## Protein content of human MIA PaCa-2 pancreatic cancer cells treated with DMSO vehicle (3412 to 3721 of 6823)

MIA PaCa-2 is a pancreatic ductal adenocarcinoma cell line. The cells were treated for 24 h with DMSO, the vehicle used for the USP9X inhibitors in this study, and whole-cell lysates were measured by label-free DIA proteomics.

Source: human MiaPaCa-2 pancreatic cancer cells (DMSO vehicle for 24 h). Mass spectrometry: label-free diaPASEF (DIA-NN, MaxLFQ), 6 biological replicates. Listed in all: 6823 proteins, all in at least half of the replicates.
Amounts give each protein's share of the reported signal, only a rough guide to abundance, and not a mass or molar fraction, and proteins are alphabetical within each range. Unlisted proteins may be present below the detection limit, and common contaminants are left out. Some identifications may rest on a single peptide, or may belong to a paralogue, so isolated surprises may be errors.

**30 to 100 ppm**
gene	description
AARS2	Alanine--tRNA ligase, mitochondrial
ABCC1	Multidrug resistance-associated protein 1
ABHD12	Lysophosphatidylserine lipase ABHD12
ABRAXAS2	BRISC complex subunit Abraxas 2
ACBD5	Acyl-CoA-binding domain-containing protein 5
ACOT8	Acyl-coenzyme A thioesterase 8
ACSS1	Acetyl-coenzyme A synthetase 2-like, mitochondrial
ADGRE5	Adhesion G protein-coupled receptor E5
ADGRG6	Adhesion G-protein coupled receptor G6
AGL	Glycogen debranching enzyme
AGO2	Protein argonaute-2
AGO3/AGO2/AGO1	Protein argonaute-3
AKT1	RAC-alpha serine/threonine-protein kinase
ALG10/ALG10B	Dol-P-Glc:Glc(2)Man(9)GlcNAc(2)-PP-Dol alpha-1,2-glucosyltransferase
ALG11	GDP-Man:Man(3)GlcNAc(2)-PP-Dol alpha-1,2-mannosyltransferase
ANAPC7	Anaphase-promoting complex subunit 7
ANK1	Ankyrin-1
ARHGEF28	Rho guanine nucleotide exchange factor 28
ARHGEF6	Rho guanine nucleotide exchange factor 6
ARMC8	Armadillo repeat-containing protein 8
ARRB2	Beta-arrestin-2
ASCC1	Activating signal cointegrator 1 complex subunit 1
ASCC3	Activating signal cointegrator 1 complex subunit 3
ATG13	Autophagy-related protein 13
ATG16L1	Autophagy-related protein 16-1
AUH	Methylglutaconyl-CoA hydratase, mitochondrial
BAK1	Bcl-2 homologous antagonist/killer
BANF1	Barrier-to-autointegration factor
BAZ2B	Bromodomain adjacent to zinc finger domain protein 2B
BCAP29	B-cell receptor-associated protein 29
BNIP1	Vesicle transport protein SEC20
C8orf82	UPF0598 protein C8orf82
CAMK1/CAMK1D	Calcium/calmodulin-dependent protein kinase type 1
CAPN7	Calpain-7
CCDC134	Coiled-coil domain-containing protein 134
CCDC43	Coiled-coil domain-containing protein 43
CCDC59	Thyroid transcription factor 1-associated protein 26
CCDC9	Coiled-coil domain-containing protein 9
CCNH	Cyclin-H
CDC27	Cell division cycle protein 27 homolog
CDIPT	CDP-diacylglycerol--inositol 3-phosphatidyltransferase
CDK12	Cyclin-dependent kinase 12
CENPB	Major centromere autoantigen B
CENPV	Centromere protein V
CEP290	Centrosomal protein of 290 kDa
CEP43	Centrosomal protein 43
CHMP4B	Charged multivesicular body protein 4b
CISD1	CDGSH iron-sulfur domain-containing protein 1
CLP1	Polyribonucleotide 5'-hydroxyl-kinase Clp1
CLTB	Clathrin light chain B
CNOT3	CCR4-NOT transcription complex subunit 3
CORO7	Coronin-7
COX5A	Cytochrome c oxidase subunit 5A, mitochondrial
COX6B1	Cytochrome c oxidase subunit 6B1
CRNKL1	Crooked neck-like protein 1
CSNK1G2/CSNK1G1/CSNK1G3	Casein kinase I isoform gamma-2
CTDNEP1	CTD nuclear envelope phosphatase 1
CTNNA2/CTNNA1	Catenin alpha-2
CWC22	Pre-mRNA-splicing factor CWC22 homolog
CYB5A	Cytochrome b5
DCPS	m7GpppX diphosphatase
DERL2	Derlin-2
DHX37	Probable ATP-dependent RNA helicase DHX37
DMAP1	DNA methyltransferase 1-associated protein 1
DOCK1	Dedicator of cytokinesis protein 1
DPCD	Protein DPCD
DPYD	Dihydropyrimidine dehydrogenase [NADP(+)]
DYNLT1	Dynein light chain Tctex-type 1
EHBP1	EH domain-binding protein 1
EHHADH	Peroxisomal bifunctional enzyme
EOGT	EGF domain-specific O-linked N-acetylglucosamine transferase
EP300/CREBBP	Histone acetyltransferase p300
EPG5	Ectopic P granules protein 5 homolog
EPHA4	Ephrin type-A receptor 4
EPN2	Epsin-2
ERBIN	Erbin
EXOC3	Exocyst complex component 3
EXOC6B	Exocyst complex component 6B
FARS2	Phenylalanine--tRNA ligase, mitochondrial
FAT1	Protocadherin Fat 1
FDX1	Adrenodoxin, mitochondrial
FHIP2A	FHF complex subunit HOOK interacting protein 2A
FITM2	Acyl-coenzyme A diphosphatase FITM2
FRYL	Protein furry homolog-like
GALE	UDP-glucose 4-epimerase
GALNT5	Polypeptide N-acetylgalactosaminyltransferase 5
GCC2	GRIP and coiled-coil domain-containing protein 2
GEMIN6	Gem-associated protein 6
GGPS1	Geranylgeranyl pyrophosphate synthase
GLA	Alpha-galactosidase A
GMPR/GMPR2	GMP reductase 1
GNL3L	Guanine nucleotide-binding protein-like 3-like protein
GOLGA2	Golgin subfamily A member 2
GOLGA3	Golgin subfamily A member 3
GOLM2	Protein GOLM2
GOSR2	Golgi SNAP receptor complex member 2
GPHN	Gephyrin
GSTZ1	Maleylacetoacetate isomerase
GTF2H3	General transcription factor IIH subunit 3
GUF1	Translation factor GUF1, mitochondrial
GXYLT1	Glucoside xylosyltransferase 1
HEATR5A	HEAT repeat-containing protein 5A
HKDC1	Hexokinase HKDC1
HMCES	Abasic site processing protein HMCES
HMOX1	Heme oxygenase 1
HPDL	4-hydroxyphenylpyruvate dioxygenase-like protein
HYPK	Huntingtin-interacting protein K
IFT25	Intraflagellar transport protein 25 homolog
IMPACT	Protein IMPACT
INPP4A	Inositol polyphosphate-4-phosphatase type I A
INTS10	Integrator complex subunit 10
INTS13	Integrator complex subunit 13
INTS14	Integrator complex subunit 14
INTS2	Integrator complex subunit 2
INTS3	Integrator complex subunit 3
IPO8	Importin-8
ISOC1	Isochorismatase domain-containing protein 1
ISY1	Pre-mRNA-splicing factor ISY1 homolog
ITCH	E3 ubiquitin-protein ligase Itchy homolog
ITGAV	Integrin alpha-V
JAM3	Junctional adhesion molecule C
JMJD6	Bifunctional arginine demethylase and lysyl-hydroxylase JMJD6
KCNN4	Intermediate conductance calcium-activated potassium channel protein 4
KIF23	Kinesin-like protein KIF23
KLC2	Kinesin light chain 2
LAMC1	Laminin subunit gamma-1
LARP1B/LARP1	La-related protein 1B
LIFR	Leukemia inhibitory factor receptor
LPCAT3	Lysophospholipid acyltransferase 5
LRBA	Lipopolysaccharide-responsive and beige-like anchor protein
LRCH3	DISP complex protein LRCH3
LSM3	U6 snRNA-associated Sm-like protein LSm3
LZIC	Protein LZIC
MACROD1	ADP-ribose glycohydrolase MACROD1
MAN2A1	Alpha-mannosidase 2
MAP7D1	MAP7 domain-containing protein 1
MARK3/MARK2/MARK1	MAP/microtubule affinity-regulating kinase 3
MBD3	Methyl-CpG-binding domain protein 3
MBNL1	Muscleblind-like protein 1
MDC1	Mediator of DNA damage checkpoint protein 1
MEAK7	MTOR-associated protein MEAK7
MED4	Mediator of RNA polymerase II transcription subunit 4
METTL13	eEF1A lysine and N-terminal methyltransferase
MFN1	Mitofusin-1
MGME1	Mitochondrial genome maintenance exonuclease 1
MLYCD	Malonyl-CoA decarboxylase, mitochondrial
MMTAG2	Multiple myeloma tumor-associated protein 2
MNAT1	CDK-activating kinase assembly factor MAT1
MON2	Protein MON2 homolog
MORC2	ATPase MORC2
MPC1	Mitochondrial pyruvate carrier 1
MRI1	Methylthioribose-1-phosphate isomerase
MRPL30	Large ribosomal subunit protein uL30m
MRPS15	Small ribosomal subunit protein uS15m
MRPS18B	Small ribosomal subunit protein mS40
MSRB3	Methionine-R-sulfoxide reductase B3
MT1X	Metallothionein-1X
MTG1	Mitochondrial ribosome-associated GTPase 1
MTX3	Metaxin-3
NAA35	N-alpha-acetyltransferase 35, NatC auxiliary subunit
NANP	N-acylneuraminate-9-phosphatase
NAT14	Probable N-acetyltransferase 14
NBAS	NBAS subunit of NRZ tethering complex
NCAPH	Condensin complex subunit 2
NCOA5	Nuclear receptor coactivator 5
NDUFA7	NADH dehydrogenase [ubiquinone] 1 alpha subcomplex subunit 7
NFAT5	Nuclear factor of activated T-cells 5
NFYB	Nuclear transcription factor Y subunit beta
NFYC	Nuclear transcription factor Y subunit gamma
NISCH	Nischarin
NME3	Nucleoside diphosphate kinase 3
NOL8	Nucleolar protein 8
NOS1AP	Carboxyl-terminal PDZ ligand of neuronal nitric oxide synthase protein
NOTCH2	Neurogenic locus notch homolog protein 2
OCIAD2	OCIA domain-containing protein 2
OGFR	Opioid growth factor receptor
OR4K3	Olfactory receptor 4K3
ORC4	Origin recognition complex subunit 4
P4HA2	Prolyl 4-hydroxylase subunit alpha-2
PARP4	Protein mono-ADP-ribosyltransferase PARP4
PDXP	Chronophin
PEX16	Peroxisomal membrane protein PEX16
PHIP	PH-interacting protein
PHLDA1	Pleckstrin homology-like domain family A member 1
PIP4K2C	Phosphatidylinositol 5-phosphate 4-kinase type-2 gamma
PKP3	Plakophilin-3
PLAU	Urokinase-type plasminogen activator
POGLUT3	Protein O-glucosyltransferase 3
POLR2L	DNA-directed RNA polymerases I, II, and III subunit RPABC5
POLRMT	DNA-directed RNA polymerase, mitochondrial
POP5	Ribonuclease P/MRP protein subunit POP5
POP7	Ribonuclease P protein subunit p20
PPM1B	Protein phosphatase 1B
PPP4R3B/PPP4R3A	Serine/threonine-protein phosphatase 4 regulatory subunit 3B
PPP6R1	Serine/threonine-protein phosphatase 6 regulatory subunit 1
PRIM2	DNA primase large subunit
PRKCD	Protein kinase C delta type
PTP4A1	Protein tyrosine phosphatase type IVA 1
PTPN14	Tyrosine-protein phosphatase non-receptor type 14
PTPN23	Tyrosine-protein phosphatase non-receptor type 23
PYCR3	Pyrroline-5-carboxylate reductase 3
QRICH1	Transcriptional regulator QRICH1
QTRT2	Queuine tRNA-ribosyltransferase accessory subunit 2
RAB12	Ras-related protein Rab-12
RAB24	Ras-related protein Rab-24
RAB33B	Ras-related protein Rab-33B
RABGGTA	Geranylgeranyl transferase type-2 subunit alpha
RABGGTB	Geranylgeranyl transferase type-2 subunit beta
RALBP1	RalA-binding protein 1
RB1	Retinoblastoma-associated protein
RBFOX2	RNA binding protein fox-1 homolog 2
RCOR1	REST corepressor 1
RHOT1	Mitochondrial Rho GTPase 1
RIMOC1	RAB7A-interacting MON1-CCZ1 complex subunit 1
RIN1	Ras and Rab interactor 1
RIOK1	Serine/threonine-protein kinase RIO1
RIOK2	Serine/threonine-protein kinase RIO2
RIOX2	Ribosomal oxygenase 2
RNF14	E3 ubiquitin-protein ligase RNF14
RNGTT	mRNA-capping enzyme
ROCK1	Rho-associated protein kinase 1
RPRD2	Regulation of nuclear pre-mRNA domain-containing protein 2
RPS6KA1	Ribosomal protein S6 kinase alpha-1
RTL8C	Retrotransposon Gag-like protein 8C
RUSF1	RUS family member 1
RXRB	Retinoic acid receptor RXR-beta
SAP30BP	SAP30-binding protein
SARS2	Serine--tRNA ligase, mitochondrial
SCFD2	Sec1 family domain-containing protein 2
SCRN1	Secernin-1
SELENOT	Thioredoxin reductase-like selenoprotein T
SESN2	Sestrin-2
SIRT3	NAD-dependent protein deacetylase sirtuin-3, mitochondrial
SLC12A9	Solute carrier family 12 member 9
SLC25A20	Mitochondrial carnitine/acylcarnitine carrier protein
SLC25A33	Solute carrier family 25 member 33
SLC27A1	Long-chain fatty acid transport protein 1
SLC35A4	SLC35A4 upstream open reading frame protein
SLC7A11	Cystine/glutamate transporter
SMAD4	Mothers against decapentaplegic homolog 4
SMARCA2/SMARCA4	SWI/SNF-related matrix-associated actin-dependent regulator of chromatin subfamily A member 2
SMC5	Structural maintenance of chromosomes protein 5
SMG1	Serine/threonine-protein kinase SMG1
SNX17	Sorting nexin-17
SNX4	Sorting nexin-4
SPAST	Spastin
SPRYD4	SPRY domain-containing protein 4
SRGAP1	SLIT-ROBO Rho GTPase-activating protein 1
STAMBP	STAM-binding protein
STEEP1	STING ER exit protein
STRN4	Striatin-4
STX6	Syntaxin-6
SUZ12	Polycomb protein SUZ12
SZRD1	SUZ RNA-binding domain-containing
TAF9/TAF9B	Transcription initiation factor TFIID subunit 9
TAOK1/TAOK3	Serine/threonine-protein kinase TAO1
TDRKH	Tudor and KH domain-containing protein
TENT2	Poly(A) RNA polymerase GLD2
TERF2	Telomeric repeat-binding factor 2
THADA	tRNA (32-2'-O)-methyltransferase regulator THADA
THUMPD3	tRNA (guanine(6)-N(2))-methyltransferase THUMP3
TIMMDC1	Complex I assembly factor TIMMDC1, mitochondrial
TMEM185B	Transmembrane protein 185B
TMEM41A	Transmembrane protein 41A
TMEM59	Transmembrane protein 59
TOM1L2	TOM1-like protein 2
TRABD	TraB domain-containing protein
TRAPPC1	Trafficking protein particle complex subunit 1
TRMT1L	tRNA (guanine(27)-N(2))-dimethyltransferase
TRMT2A	tRNA (uracil-5-)-methyltransferase homolog A
TRUB2	Pseudouridylate synthase TRUB2, mitochondrial
TSC22D1	TSC22 domain family protein 1
UACA	Uveal autoantigen with coiled-coil domains and ankyrin repeats
UBE2G2	Ubiquitin-conjugating enzyme E2 G2
UBE2Q1	Ubiquitin-conjugating enzyme E2 Q1
USP36	Ubiquitin carboxyl-terminal hydrolase 36
USP47	Ubiquitin carboxyl-terminal hydrolase 47
UXS1	UDP-glucuronic acid decarboxylase 1
VIRMA	Protein virilizer homolog
VPS13A	Intermembrane lipid transfer protein VPS13A
VPS16	Vacuolar protein sorting-associated protein 16 homolog
VPS53	Vacuolar protein sorting-associated protein 53 homolog
WASF1	Actin-binding protein WASF1
WDFY1	WD repeat and FYVE domain-containing protein 1
WDR4	tRNA (guanine-N(7)-)-methyltransferase non-catalytic subunit WDR4
WDR45B	WD repeat domain phosphoinositide-interacting protein 3
WTAP	Pre-mRNA-splicing regulator WTAP
XKR4	XK-related protein 4
YIF1B	Protein YIF1B
YTHDF1	YTH domain-containing family protein 1
YY2/YY1	Transcription factor YY2
ZFP36L1	mRNA decay activator protein ZFP36L1
ZNF787	Zinc finger protein 787
ZNF806	Zinc finger protein 806
ZNG1F/ZNG1C/ZNG1E/…	Zinc-regulated GTPase metalloprotein activator 1F

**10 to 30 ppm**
gene_name	name
ANAPC2	Anaphase-promoting complex subunit 2
CDS2	Phosphatidate cytidylyltransferase 2
COIL	Coilin
DPH2	2-(3-amino-3-carboxypropyl)histidine synthase subunit 2
MSH3	DNA mismatch repair protein Msh3
NCK2/NCK1	Cytoplasmic protein NCK2
OTUD4	OTU domain-containing protein 4
PEF1	Peflin
PKN1	Serine/threonine-protein kinase N1
STAM2	Signal transducing adapter molecule 2
TAMM41	Phosphatidate cytidylyltransferase, mitochondrial
TBC1D9B	TBC1 domain family member 9B
VPS33A	Vacuolar protein sorting-associated protein 33A
YIPF5	Protein YIPF5
ZFP36L2/ZFP36L1	mRNA decay activator protein ZFP36L2